Mus musculus Rpa1 (Replication protein A 70 kDa DNA-binding subunit) [Q8VEE4] (entries 1 to 180 of 361)

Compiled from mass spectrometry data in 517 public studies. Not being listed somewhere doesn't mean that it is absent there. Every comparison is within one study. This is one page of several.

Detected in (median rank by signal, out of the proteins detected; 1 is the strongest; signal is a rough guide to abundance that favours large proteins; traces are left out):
• activated splenocytes  rank 220 of 5000 (1 study)
• NSC-34 cells  rank 290 of 6300 (1 study)
• N9 microglia  rank 310 of 6300 (1 study)
• Th2 cells  rank 410 of 7200 (2 studies, 410 to 420)
• spermatogonia  rank 380 of 5900 (2 studies, 280 to 490)
• lymph node T cells  rank 440 of 7000 (1 study)
• blood progenitor cells  rank 480 of 8300 (1 study)
• induced regulatory T cells  rank 350 of 3800 (1 study)
• bone marrow pro/pre-B cells  rank 370 of 4200 (1 study)
• spermatocytes  rank 490 of 7000 (1 study)
• retinal progenitor cells  rank 410 of 4700 (1 study)
• MutuDC cells  rank 480 of 6400 (1 study)
• preCFU-E bone marrow progenitors  rank 400 of 4400 (1 study)
• preMegE bone marrow progenitors  rank 400 of 4200 (1 study)
• spinal cord neural stem cells  rank 480 of 5400 (1 study)
• embryo head  rank 570 of 7400 (1 study)
• B cells  rank 530 of 6000 (3 studies, 320 to 790)
• B16-F10 cells  rank 600 of 7400 (1 study)
• LLC cells  rank 520 of 5500 (1 study)
• spleen B cells  rank 540 of 5900 (2 studies, 510 to 570)
• B16 cells  rank 530 of 5600 (1 study)
• neocortex  rank 510 of 5100 (1 study)
• somites  rank 630 of 7500 (1 study)
• mini-oocytes  rank 570 of 6000 (1 study)
• immortalized macrophages  rank 520 of 4900 (1 study)
• thymus  rank 650 of 7800 (3 studies, 380 to 1000)
• CD4+ T cells  rank 600 of 6600 (8 studies, middle half 540 to 660)
• anterior presomitic mesoderm  rank 640 of 7500 (1 study)
• posterior presomitic mesoderm  rank 640 of 7400 (1 study)
• head  rank 570 of 5800 (1 study)
• pluripotent stem cells  rank 630 of 7000 (1 study)
• lineage-negative bone marrow cells  rank 500 of 4000 (1 study)
• T cells  rank 560 of 5100 (4 studies, 420 to 800)
• cortical astrocytes  rank 640 of 6500 (1 study)
• hematopoietic progenitor cells  rank 670 of 6600 (1 study)
• spleen T cells  rank 480 of 3300 (1 study)
• activated B cells  rank 750 of 7800 (2 studies, 690 to 810)
• naive CD8+ T cells  rank 580 of 4700 (2 studies, 480 to 690)
• cytotoxic T cells  rank 690 of 6600 (5 studies, 660 to 830)
• natural killer cells  rank 580 of 4600 (1 study)
• T-cell blasts  rank 550 of 4100 (1 study)
• pre-B cells  rank 470 of 3000 (2 studies, 460 to 480)
• CD8+ T cells  rank 700 of 6500 (15 studies, middle half 580 to 780)
• gastruloids  rank 620 of 5000 (1 study)
• embryonic stem cells  rank 620 of 4900 (26 studies, middle half 500 to 740)
• leukemia stem cells  rank 700 of 6100 (2 studies, 660 to 740)
• MH22a cells  rank 720 of 6300 (1 study)
• muscle satellite cells  rank 480 of 2700 (1 study)
• Ba/F3 cells  rank 660 of 4900 (3 studies, 520 to 750)
• Hoxb8-FL cells  rank 480 of 2600 (1 study)
• CGR8 cells  rank 740 of 6000 (1 study)
• IMG microglial cells  rank 860 of 7700 (2 studies, 700 to 1000)
• LSK hematopoietic stem and progenitor cells  rank 390 of 1500 (1 study)
• Th17 cells  rank 680 of 4600 (2 studies, 570 to 800)
• bone marrow monocytes  rank 670 of 4100 (1 study)
• AML cells  rank 800 of 5600 (1 study)
• forebrain  rank 930 of 7600 (1 study)
• germinal vesicle oocytes  rank 680 of 3800 (2 studies, 590 to 760)
• C2C12 cells  rank 860 of 6100 (2 studies, 650 to 1100)
• neuroblastoma tumor  rank 1000 of 8200 (2 studies, 990 to 1000)
• RAW264.7 cells (Mus musculus with Streptococcus suis)  rank 600 of 2800 (1 study)
• neural progenitor cells  rank 560 of 2400 (3 studies, 200 to 1000)
• full-grown oocytes  rank 670 of 3200 (2 studies, 430 to 910)
• spleen  rank 940 of 6300 (12 studies, middle half 760 to 1200)
• lung adenocarcinoma cells  rank 890 of 5500 (1 study)
• E0771 cells  rank 940 of 6000 (1 study)
• round spermatids  rank 950 of 6100 (2 studies, 700 to 1200)
• spinal cord stem cell cultures  rank 860 of 4900 (1 study)
• cardiac outflow tract  rank 970 of 6200 (1 study)
• embryo  rank 910 of 5400 (2 studies, 770 to 1000)
• late 1-cell embryo  rank 920 of 5200 (2 studies)
• pancreatic epithelial cells  rank 930 of 5400 (1 study)
• GT1-7 cells  rank 780 of 3700 (1 study)
• bone marrow inflammatory monocytes  rank 1100 of 6700 (1 study)
• MII oocytes  rank 950 of 5200 (3 studies, 870 to 1200)
• late 2-cell embryo  rank 970 of 5200 (2 studies, 890 to 1000)
• fibroblasts  rank 1100 of 6400 (2 studies, 770 to 1400)
• bone marrow  rank 920 of 4400 (4 studies, 670 to 1000)
• MEF cells  rank 990 of 5100 (1 study)
• tail tendon  rank 670 of 2300 (1 study)
• ovary  rank 1200 of 6900 (2 studies, 830 to 1500)
• forearm bone  rank 1100 of 6400 (1 study)
• ML-1 cells  rank 1200 of 7000 (1 study)
• splenic CD4+ T cells  rank 580 of 1700 (1 study)
• fetal liver HSPCs  rank 900 of 3800 (1 study)
• γδT17 cells  rank 1200 of 6100 (1 study)
• CT26 cells  rank 680 of 2100 (1 study)
• BV-2 cells  rank 1200 of 6200 (3 studies, 1100 to 1800)
• spinal cord macrophages  rank 1400 of 8400 (1 study)
• RAW264.7 cells  rank 1100 of 5300 (3 studies, 1100 to 2000)
• pancreatic cancer organoids  rank 1100 of 5100 (1 study)
• marginal zone B cells  rank 1100 of 4900 (1 study)
• pelvis  rank 1200 of 6100 (1 study)
• splenic marginal zone B cells  rank 1100 of 4900 (1 study)
• LM3 cells  rank 1200 of 5800 (1 study)
• kidney medullary cells  rank 1000 of 4200 (1 study)
• Hepa 1-6 cells  rank 1300 of 6100 (2 studies, 540 to 2000)
• femur  rank 1300 of 6200 (1 study)
• neural retina  rank 1300 of 6200 (2 studies, 1000 to 1600)
• activated T cells  rank 800 of 2300 (1 study)
• CLU177 cells  rank 1100 of 4100 (1 study)
• Hoxb8 progenitor cells  rank 1200 of 4800 (1 study)
• NCU10K cells  rank 1000 of 3600 (1 study)
• mIMCD-3 cells  rank 1200 of 5100 (2 studies, 940 to 1500)
• calvaria  rank 1200 of 4600 (1 study)
• intestinal organoids  rank 1200 of 4600 (3 studies, 840 to 1800)
• hepatoma cells  rank 1600 of 8600 (1 study)
• muscle stem cells  rank 1300 of 5900 (2 studies, 870 to 1800)
• blastocyst  rank 1200 of 4300 (4 studies, 810 to 1500)
• lung tumor  rank 1200 of 5000 (2 studies, 330 to 2200)
• NIH-3T3 cells  rank 1300 of 5300 (6 studies, 1000 to 1900)
• MPC3 cells  rank 900 of 2500 (1 study)
• neural stem cells  rank 1100 of 4000 (3 studies, 480 to 1200)
• orthotopic ovarian tumor  rank 540 of 930 (1 study)
• KPK cells  rank 1100 of 3700 (1 study)
• bone marrow-derived macrophages  rank 1400 of 6200 (7 studies, 740 to 2700)
• Pfa1 cells  rank 1200 of 4100 (1 study)
• iKras PDAC cells  rank 1300 of 5100 (1 study)
• testis  rank 1300 of 5500 (8 studies, middle half 1200 to 1600)
• metaphase II oocytes  rank 740 of 1600 (1 study)
• embryonic fibroblasts  rank 1300 of 5300 (24 studies, middle half 1100 to 1800)
• embryonic cerebral cortex  rank 1500 of 6200 (2 studies, 1400 to 1600)
• bone marrow neutrophils  rank 1200 of 4000 (3 studies, 1200 to 2300)
• mammary tumor cells  rank 970 of 2700 (1 study)
• tenocytes  rank 1500 of 6200 (1 study)
• Neuro-2a cells  rank 1600 of 6900 (3 studies, 720 to 1700)
• oocytes  rank 880 of 2000 (7 studies, 250 to 1100)
• primary myoblasts  rank 1400 of 5000 (2 studies, 1200 to 1600)
• activated CD4+ T cells  rank 1300 of 4600 (2 studies, 1300 to 1400)
• naive CD4+ T cells  rank 1200 of 3500 (4 studies, 830 to 1600)
• liver endothelial cells  rank 1300 of 4100 (1 study)
• 1-cell embryo  rank 930 of 2000 (2 studies, 680 to 1200)
• lung fibroblasts  rank 1800 of 7100 (1 study)
• 2-cell embryo  rank 920 of 1800 (2 studies, 670 to 1200)
• 4-cell embryo  rank 890 of 1700 (4 studies, 640 to 1100)
• J774A.1 cells  rank 1700 of 5900 (1 study)
• MIN6 cells  rank 1600 of 5600 (2 studies, 870 to 2400)
• 8-cell embryo  rank 960 of 1900 (4 studies, 640 to 1300)
• small cell lung cancer cells  rank 1700 of 5700 (1 study)
• inhibitory forebrain neurons  rank 1400 of 3800 (1 study)
• podocytes  rank 1900 of 7400 (1 study)
• cortical cultures (Mus musculus with Human alphaherpesvirus 1)  rank 1400 of 4100 (1 study)
• morula  rank 1100 of 2400 (4 studies, 690 to 1400)
• glomeruli  rank 2300 of 9700 (1 study)
• blood basophils  rank 1400 of 3700 (1 study)
• cortical neurons (Mus musculus with West Nile virus)  rank 1700 of 4800 (1 study)
• mast cells  rank 2000 of 6600 (1 study)
• BMA3.1A7 cells  rank 1800 of 5500 (1 study)
• colon epithelium (Mus musculus with Citrobacter rodentium)  rank 2000 of 6300 (1 study)
• colon epithelial cells  rank 1900 of 5800 (4 studies, 1100 to 2500)
• oocytes and preimplantation embryos  rank 1300 of 2600 (1 study)
• skin fibroblasts  rank 1900 of 5400 (1 study)
• lung tumor-derived cells  rank 1100 of 1800 (1 study)
• cortical cultures  rank 1700 of 4200 (1 study)
• cortical thymic epithelial cells  rank 1400 of 2900 (1 study)
• forebrain excitatory neurons  rank 1800 of 4700 (1 study)
• brain endothelial cells  rank 2200 of 7200 (1 study)
• liver sinusoidal endothelial cells  rank 2100 of 6500 (1 study)
• preosteoclasts  rank 2000 of 5600 (1 study)
• jejunum  rank 2000 of 5400 (3 studies, 2000 to 2600)
• cancer-associated fibroblasts  rank 2000 of 5500 (1 study)
• macrophages  rank 2000 of 5500 (2 studies, 1500 to 2500)
• hematopoietic stem cells  rank 1100 of 1500 (3 studies, 350 to 1200)
• peritoneal exudate cells  rank 1900 of 4700 (1 study)
• cortical neurons  rank 2100 of 5800 (6 studies, 1400 to 3400)
• lens  rank 1500 of 3100 (2 studies, 1300 to 1700)
• Pfa1 embryonic fibroblasts  rank 1200 of 1900 (1 study)
• bone marrow-derived dendritic cells  rank 1600 of 3200 (1 study)
• back skin  rank 1700 of 3600 (1 study)
• calvarial osteoblasts  rank 1900 of 4800 (1 study)
• paw skin  rank 2300 of 6900 (2 studies, 2100 to 2500)
• lens fiber cells  rank 1300 of 2300 (1 study)
• ileum  rank 2200 of 6100 (1 study)
• KP-1 cells  rank 1700 of 3600 (1 study)
• dorsal root ganglion macrophages  rank 1200 of 1900 (1 study)
• soleus muscle  rank 2000 of 4900 (4 studies, 860 to 2900)
• peritoneal mast cells  rank 2000 of 4700 (1 study)
• immortalized bone marrow-derived macrophages  rank 2000 of 4800 (4 studies, 920 to 2000)
• colon  rank 2000 of 4800 (7 studies, 1500 to 2900)
• astrocytes  rank 2400 of 6800 (2 studies, 2100 to 2800)